Rbm3 – RNA-binding protein 3, Mus musculus (entries 1 to 267 of 535)

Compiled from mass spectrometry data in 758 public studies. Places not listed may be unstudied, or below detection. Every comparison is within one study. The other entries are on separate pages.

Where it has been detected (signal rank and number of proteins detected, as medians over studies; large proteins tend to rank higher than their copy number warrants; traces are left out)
- small cell lung cancer cells | no. 67 of 5700 (1 study)
- granulosa cells | no. 58 of 3200 (1 study)
- LSK hematopoietic stem and progenitor cells | no. 42 of 1500 (1 study)
- Hepa 1-6 cells | no. 94 of 6100 (2 studies, 38 to 150)
- GT1-7 cells | no. 100 of 3700 (1 study)
- pancreatic epithelial cells | no. 130 of 5400 (1 study)
- pre-B cells | no. 120 of 3000 (2 studies, 30 to 200)
- AML cells | no. 160 of 5600 (1 study)
- J774A.1 cells | no. 180 of 5900 (1 study)
- renal proximal tubule cells | no. 110 of 2000 (1 study)
- kidney medullary cells | no. 160 of 4200 (1 study)
- induced regulatory T cells | no. 150 of 3800 (1 study)
- MIN6 cells | no. 200 of 5600 (2 studies, 120 to 280)
- calvarial osteoblasts | no. 190 of 4800 (1 study)
- AML12 cells | no. 180 of 4100 (3 studies, 170 to 190)
- bone marrow inflammatory monocytes | no. 240 of 6700 (1 study)
- iKras PDAC cells | no. 220 of 5100 (1 study)
- CD8+ T cells | no. 250 of 6500 (15 studies, middle half 230 to 350)
- cardiac endothelial cells | no. 140 of 2100 (1 study)
- BMA3.1A7 cells | no. 240 of 5500 (1 study)
- mast cells | no. 270 of 6600 (1 study)
- Renca cells | no. 100 of 920 (1 study)
- C2C12 cells | no. 260 of 6100 (2 studies, 140 to 380)
- MEF cells | no. 240 of 5100 (1 study)
- Hoxb8 progenitor cells | no. 240 of 4800 (1 study)
- primary myoblasts | no. 240 of 5000 (2 studies, 120 to 370)
- pancreatic cancer cells | no. 290 of 7100 (1 study)
- mIMCD-3 cells | no. 250 of 5100 (2 studies, 190 to 310)
- pancreatic cancer organoids | no. 250 of 5100 (1 study)
- colon (Mus musculus with Citrobacter rodentium) | no. 250 of 4700 (1 study)
- muscle stem cells | no. 290 of 5900 (2 studies, 240 to 330)
- LM3 cells | no. 290 of 5800 (1 study)
- embryonic fibroblasts | no. 270 of 4800 (26 studies, middle half 160 to 430)
- Pfa1 cells | no. 250 of 4100 (1 study)
- CD4+ T cells | no. 310 of 6100 (9 studies, middle half 180 to 380)
- IMG microglial cells | no. 350 of 7700 (2 studies, 350 to 360)
- splenic CD4+ T cells | no. 170 of 1700 (1 study)
- Hoxb8-derived macrophages | no. 300 of 5100 (2 studies, 280 to 320)
- dentate gyrus granule cell layer | no. 260 of 3700 (1 study)
- immortalized bone marrow-derived macrophages | no. 280 of 4400 (5 studies, 120 to 950)
- γδT17 cells | no. 330 of 6100 (1 study)
- cancer-associated fibroblasts | no. 310 of 5500 (1 study)
- spleen T cells | no. 240 of 3300 (1 study)
- NIH-3T3 cells | no. 280 of 4300 (9 studies, middle half 250 to 480)
- activated T cells | no. 200 of 2300 (1 study)
- Ba/F3 cells | no. 300 of 4900 (3 studies, 84 to 560)
- Paneth cells | no. 290 of 4600 (1 study)
- activated splenocytes | no. 310 of 5000 (1 study)
- Paneth cells (Mus musculus with Salmonella enterica) | no. 310 of 4600 (1 study)
- leukemia stem cells | no. 350 of 6100 (2 studies, 220 to 490)
- small intestine | no. 330 of 5200 (1 study)
- back skin | no. 280 of 3600 (1 study)
- somites | no. 410 of 7500 (1 study)
- natural killer cells | no. 330 of 4600 (1 study)
- anterior presomitic mesoderm | no. 420 of 7500 (1 study)
- posterior presomitic mesoderm | no. 430 of 7400 (1 study)
- NCU10K cells | no. 300 of 3600 (1 study)
- paw skin | no. 420 of 6900 (2 studies, 200 to 640)
- fetal liver HSPCs | no. 310 of 3800 (1 study)
- osteoclasts | no. 310 of 3400 (1 study)
- embryonic cerebral cortex | no. 420 of 6200 (2 studies, 160 to 670)
- retinal progenitor cells | no. 380 of 4700 (1 study)
- activated CD4+ T cells | no. 380 of 4600 (2 studies, 310 to 440)
- thymus | no. 490 of 7800 (3 studies, 330 to 780)
- gonadal adipose tissue | no. 450 of 6400 (1 study)
- large intestine | no. 480 of 7300 (1 study)
- femur | no. 340 of 3700 (2 studies, 280 to 410)
- neuroblastoma tumor | no. 510 of 8200 (2 studies, 220 to 800)
- Neuro-2a cells | no. 410 of 5200 (4 studies, 230 to 540)
- lineage-negative bone marrow cells | no. 360 of 4000 (1 study)
- Pfa1 embryonic fibroblasts | no. 250 of 1900 (1 study)
- fibroblasts | no. 460 of 6400 (2 studies, 170 to 750)
- bone marrow stromal cells | no. 170 of 800 (1 study)
- mammary tumor cells | no. 310 of 2800 (2 studies, 140 to 480)
- Hoxb8-derived neutrophils | no. 370 of 3900 (1 study)
- spleen | no. 480 of 6100 (13 studies, middle half 400 to 940)
- BV-2 cells | no. 480 of 6000 (5 studies, 250 to 1200)
- naive CD8+ T cells | no. 420 of 4700 (2 studies, 230 to 620)
- cytotoxic T cells | no. 500 of 6600 (5 studies, 98 to 600)
- activated B cells | no. 560 of 7800 (2 studies, 520 to 600)
- blood myeloid cells | no. 490 of 6000 (1 study)
- pluripotent stem cells | no. 540 of 7000 (1 study)
- bone marrow | no. 340 of 2600 (5 studies, 130 to 560)
- jejunum | no. 540 of 6700 (2 studies, 430 to 640)
- lung tumor-derived cells | no. 280 of 1800 (1 study)
- pelvis | no. 520 of 6100 (1 study)
- lung tumor | no. 470 of 5000 (2 studies, 390 to 540)
- forepaw | no. 390 of 3500 (1 study)
- bone marrow-derived macrophages (Mus musculus with Mycobacterium avium) | no. 310 of 2100 (1 study)
- bone marrow-derived macrophages | no. 440 of 4300 (12 studies, middle half 320 to 1100)
- neural stem cells | no. 420 of 4000 (3 studies, 50 to 1100)
- neural progenitor cells | no. 460 of 4600 (2 studies, 220 to 700)
- intestinal epithelial cells | no. 590 of 7300 (1 study)
- cardiac outflow tract | no. 550 of 6200 (1 study)
- intestine | no. 610 of 7600 (3 studies, 190 to 1600)
- pericytes | no. 500 of 5000 (1 study)
- forearm bone | no. 560 of 6400 (1 study)
- head | no. 540 of 5800 (1 study)
- naive CD4+ T cells | no. 420 of 3500 (4 studies, 210 to 980)
- embryonic stem cells | no. 510 of 4900 (26 studies, middle half 340 to 860)
- cultured microglia | no. 610 of 7000 (1 study)
- ovary | no. 610 of 6900 (2 studies, 340 to 880)
- alveolar macrophages | no. 480 of 4000 (1 study)
- RIL-175 cells | no. 330 of 1900 (1 study)
- cornea | no. 220 of 880 (1 study)
- MPC3 cells | no. 380 of 2500 (1 study)
- stomach | no. 670 of 7700 (3 studies, 360 to 840)
- cornea (Mus musculus with Homo sapiens) | no. 220 of 830 (1 study)
- visceral adipose tissue | no. 610 of 6300 (2 studies, 320 to 900)
- bone marrow pro/pre-B cells | no. 500 of 4200 (1 study)
- peritoneal macrophages | no. 640 of 6800 (1 study)
- T cells | no. 560 of 5100 (4 studies, 270 to 720)
- saliva | no. 420 of 2700 (1 study)
- CLU177 cells | no. 510 of 4100 (1 study)
- skin fibroblasts | no. 580 of 5400 (1 study)
- MutuDC cells | no. 650 of 6400 (1 study)
- hematopoietic stem cells | no. 320 of 1500 (3 studies, 230 to 470)
- cortical cultures | no. 420 of 2700 (2 studies, 23 to 830)
- glomeruli | no. 810 of 9700 (1 study)
- intestinal organoids | no. 560 of 4600 (3 studies, 540 to 590)
- tail tendon | no. 400 of 2300 (1 study)
- Y1 cells | no. 490 of 3400 (1 study)
- bone marrow monocytes | no. 540 of 4100 (1 study)
- monocytic MDSCs | no. 370 of 1900 (1 study)
- preMegE bone marrow progenitors | no. 560 of 4200 (1 study)
- bEnd.3 cells | no. 640 of 5300 (2 studies, 540 to 720)
- skin | no. 460 of 2700 (3 studies, 350 to 470)
- pancreas | no. 740 of 7000 (3 studies, 570 to 970)
- spleen B cells | no. 680 of 5900 (2 studies, 630 to 730)
- spinal cord macrophages | no. 820 of 8400 (1 study)
- preCFU-E bone marrow progenitors | no. 600 of 4400 (1 study)
- spermatocytes | no. 750 of 7000 (1 study)
- muscle satellite cells | no. 470 of 2700 (1 study)
- cochlea | no. 330 of 1300 (1 study)
- blood progenitor cells | no. 860 of 8300 (1 study)
- MH22a cells | no. 750 of 6300 (1 study)
- gonadal white adipocytes | no. 840 of 7600 (1 study)
- hippocampal CA pyramidal cell layer | no. 590 of 3800 (1 study)
- cortical neurons (Mus musculus with West Nile virus) | no. 670 of 4800 (1 study)
- brain endothelial cells | no. 650 of 4300 (5 studies, 490 to 840)
- subcutaneous adipose tissue | no. 790 of 6200 (2 studies, 730 to 840)
- C2C12 myoblasts | no. 410 of 1700 (1 study)
- T-cell blasts | no. 650 of 4100 (1 study)
- hematopoietic progenitor cells | no. 830 of 6600 (1 study)
- colon crypt stem cells | no. 420 of 1600 (1 study)
- distal colon | no. 810 of 6000 (1 study)
- Hoxb8-FL cells | no. 550 of 2600 (1 study)
- colon enterocytes | no. 420 of 1500 (1 study)
- proximal colon | no. 830 of 5900 (1 study)
- blood basophils | no. 660 of 3700 (1 study)
- reprogrammed hepatocytes | no. 680 of 3800 (1 study)
- C2C12 myotubes | no. 670 of 3700 (4 studies, 53 to 2200)
- astrocytes | no. 910 of 6800 (2 studies, 750 to 1100)
- colon absorptive progenitor cells | no. 450 of 1600 (1 study)
- cecum | no. 720 of 4200 (1 study)
- RAW264.7 cells | no. 800 of 5100 (4 studies, 180 to 1400)
- spinal cord neural stem cells | no. 840 of 5400 (1 study)
- epididymal white adipose tissue | no. 840 of 5300 (4 studies, 470 to 2100)
- ileum | no. 690 of 3600 (2 studies, 620 to 760)
- CGR8 cells | no. 900 of 6000 (1 study)
- cortical cultures (Mus musculus with Human alphaherpesvirus 1) | no. 750 of 4100 (1 study)
- cortical neurons | no. 820 of 4900 (9 studies, middle half 410 to 1700)
- seminal vesicle | no. 280 of 560 (1 study)
- pancreatic ductal adenocarcinoma xenograft (Homo sapiens with Mus musculus) | no. 620 of 2800 (1 study)
- superior mesenteric artery | no. 580 of 2400 (1 study)
- colon | no. 690 of 3300 (12 studies, middle half 590 to 740)
- dorsal root ganglion | no. 1100 of 8800 (2 studies, 880 to 1400)
- microglia | no. 930 of 6000 (9 studies, middle half 600 to 1300)
- gastruloids | no. 880 of 5000 (1 study)
- marginal zone B cells | no. 880 of 4900 (1 study)
- dentate gyrus | no. 780 of 3800 (2 studies, 640 to 920)
- splenic marginal zone B cells | no. 890 of 4900 (1 study)
- cerebellum | no. 760 of 3500 (12 studies, middle half 600 to 940)
- thoracic aorta | no. 860 of 4400 (2 studies, 570 to 1200)
- neocortex | no. 940 of 5100 (1 study)
- reticulocytes | no. 600 of 2000 (1 study)
- glomerulus | no. 960 of 5100 (4 studies, 120 to 1600)
- macrophages | no. 1000 of 5500 (2 studies, 890 to 1100)
- synovial fluid cells | no. 770 of 3100 (1 study)
- B16 cells | no. 1000 of 5600 (1 study)
- flexor digitorum brevis muscle | no. 560 of 1700 (1 study)
- subcutaneous white adipose tissue | no. 1100 of 6100 (3 studies, 690 to 2000)
- alveolar type 2 cells | no. 860 of 3700 (1 study)
- B cells | no. 1100 of 6000 (3 studies, 580 to 4500)
- pulmonary artery smooth muscle cells | no. 660 of 2200 (1 study)
- colon secretory progenitor cells | no. 480 of 1100 (1 study)
- intestinal crypts | no. 910 of 4100 (1 study)
- cortico-hippocampal neurons | no. 890 of 3800 (1 study)
- bone marrow neutrophils | no. 910 of 4000 (3 studies, 610 to 1200)
- calvaria | no. 990 of 4600 (1 study)
- inhibitory forebrain neurons | no. 910 of 3800 (1 study)
- lymph node fibroblastic reticular cells | no. 790 of 2800 (1 study)
- spinal cord | no. 860 of 3300 (5 studies, 310 to 2400)
- lung neutrophils | no. 980 of 4200 (1 study)
- soleus muscle | no. 980 of 4200 (7 studies, 520 to 1400)
- skeletal muscle | no. 930 of 3700 (10 studies, middle half 510 to 1500)
- sciatic nerve | no. 1200 of 6700 (4 studies, 720 to 2200)
- blastocyst | no. 1000 of 4300 (4 studies, 220 to 1300)
- retina | no. 950 of 3800 (12 studies, middle half 600 to 1400)
- hepatocytes | no. 1100 of 5300 (2 studies, 620 to 1600)
- podocytes | no. 1200 of 5500 (2 studies, 310 to 2000)
- circle of Willis | no. 1000 of 4000 (1 study)
- embryo | no. 1200 of 5700 (1 study)
- colon tuft cells | no. 460 of 830 (1 study)
- pancreatic islets | no. 1400 of 7200 (4 studies, 670 to 1900)
- lung | no. 1200 of 5000 (22 studies, middle half 550 to 1600)
- tenocytes | no. 1300 of 6200 (1 study)
- prostate | no. 960 of 3100 (2 studies, 730 to 1200)
- splenic red pulp macrophages | no. 1400 of 6400 (1 study)
- hippocampal neurons | no. 1500 of 7300 (2 studies, 1400 to 1700)
- EpH4 cells | no. 760 of 1800 (1 study)
- aorta | no. 1100 of 3600 (5 studies, 690 to 1700)
- lacrimal gland | no. 700 of 1500 (1 study)
- immortalized macrophages | no. 1100 of 3400 (2 studies, 370 to 1800)
- tibialis anterior muscle | no. 810 of 1900 (4 studies, 570 to 1000)
- cortical astrocytes | no. 1200 of 3900 (2 studies, 590 to 1800)
- testis | no. 1400 of 5500 (8 studies, middle half 740 to 2000)
- blood plasma | no. 730 of 1400 (2 studies, 250 to 1200)
- peritoneal exudate cells | no. 1300 of 4700 (1 study)
- rectus femoris muscle | no. 1000 of 2700 (1 study)
- ileum (Mus musculus with Schistosoma mansoni) | no. 650 of 1100 (1 study)
- hippocampal slice culture | no. 840 of 1800 (1 study)
- gastrocnemius muscle | no. 1200 of 3400 (5 studies, 670 to 1500)
- NSC-34 cells | no. 1600 of 6300 (1 study)
- lens | no. 1100 of 3100 (2 studies, 1100 to 1200)
- small intestine epithelium | no. 1300 of 4200 (2 studies, 940 to 1700)
- primary hepatocytes | no. 1400 of 4900 (2 studies, 900 to 2000)
- hepatocellular carcinoma tumor | no. 690 of 1100 (1 study)
- morula | no. 1400 of 4300 (2 studies)
- brainstem | no. 1500 of 5000 (2 studies, 340 to 2700)
- dorsal root ganglion macrophages | no. 920 of 1900 (1 study)
- lymph node T cells | no. 1800 of 7000 (1 study)
- 3T3-L1 adipocytes | no. 1000 of 2200 (1 study)
- spermatogonia | no. 1700 of 5900 (2 studies, 620 to 2800)
- suprachiasmatic nucleus | no. 850 of 1500 (1 study)
- cortical GFP-negative cells | no. 1400 of 3900 (2 studies, 1200 to 1600)
- kidney | no. 1600 of 5500 (18 studies, middle half 1100 to 2100)
- cerebral cortex | no. 1800 of 6300 (11 studies, middle half 1100 to 2400)
- muscle-tendon junction | no. 1300 of 3400 (1 study)
- cortical thymic epithelial cells | no. 1200 of 2900 (1 study)
- KP-1 cells | no. 1400 of 3600 (1 study)
- bone marrow-derived dendritic cells | no. 1200 of 2900 (2 studies, 1200 to 1300)
- kidney cortex | no. 950 of 1700 (2 studies, 720 to 1200)
- kidney glomerulus | no. 2200 of 8800 (1 study)
- motor cortex | no. 1100 of 2100 (1 study)
- liver-recruited macrophages | no. 1600 of 4600 (1 study)
- extensor digitorum longus muscle | no. 1400 of 3400 (2 studies, 1100 to 1700)
- hippocampus | no. 1600 of 4400 (35 studies, middle half 1300 to 2400)
- heart infarct border zone | no. 1300 of 2900 (1 study)
- cortex | no. 1600 of 4200 (1 study)
- heart | no. 1500 of 3500 (28 studies, middle half 1100 to 1900)
- left ventricle | no. 1700 of 4800 (5 studies, 1300 to 2700)
- hepatoma cells | no. 2300 of 8600 (1 study)
- Th17 cells | no. 1700 of 4600 (2 studies, 1100 to 2300)
- brown adipose tissue | no. 1900 of 5300 (6 studies, 680 to 2700)
- bone marrow-derived dendritic cells (Mus musculus with Murine coronavirus) | no. 1300 of 2600 (1 study)
- aortic arch | no. 1100 of 1900 (2 studies, 900 to 1400)
- brain | no. 1700 of 4400 (37 studies, middle half 1200 to 2500)
- TtT/GF cells | no. 1200 of 2000 (1 study)
- right ventricle | no. 1800 of 4900 (3 studies, 1600 to 2000)
- E0771 cells | no. 2000 of 6000 (1 study)
- cerebrospinal fluid | no. 1300 of 2500 (2 studies, 930 to 1700)
- tendon | no. 1600 of 3600 (1 study)
- primary neurons | no. 2600 of 9200 (1 study)
- hypothalamus | no. 2100 of 6200 (4 studies, 1100 to 3900)
- KPK cells | no. 1700 of 3700 (1 study)
- thalamus | no. 2600 of 8800 (1 study)